## C46C2.2, Major facilitator superfamily (MFS) profile domain-containing protein in Caenorhabditis elegans

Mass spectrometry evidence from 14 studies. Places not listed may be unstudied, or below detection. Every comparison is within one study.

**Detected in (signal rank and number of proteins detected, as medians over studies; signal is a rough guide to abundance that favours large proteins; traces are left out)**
- young adult | #1600 of 5200 (2 studies, 680 to 2500)
- larva | #1800 of 3300 (1 study)
- whole body | #2500 of 5100 (4 studies, 2100 to 2600)
- whole animal | #2700 of 5500 (2 studies, 2000 to 3500)
- whole organism | #2700 of 5100 (3 studies, 2500 to 3600)

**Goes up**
- L3 larvae (exiting dauer) vs dauer larvae, in whole daf-2(e1370) mutant Caenorhabditis elegans larvae: 4.3× (n=3)
- day 6 vs day 0, wild type, in insoluble protein aggregates from Caenorhabditis elegans: 2.3× (n=3)
- day 15 vs day 1 of adulthood, wild type, in whole adult C. elegans worms: 1.6× (n=4)

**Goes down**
- day 5 vs day 1 of adulthood, wild type, in whole adult C. elegans worms: 1.6× (n=4)

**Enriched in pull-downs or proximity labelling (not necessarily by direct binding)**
- UFD-3 TurboID pull-down vs no TurboID control, in streptavidin pull-downs from Caenorhabditis elegans worms: 3.9× (n=3)
- SUTU-7::TurboID pull-down in maco-1 mutant vs SEC-61.B TurboID control, in streptavidin pull-downs of biotinylated proteins from whole L4/young adult Caenorhabditis elegans MP3 strain: 2.1× (n=3)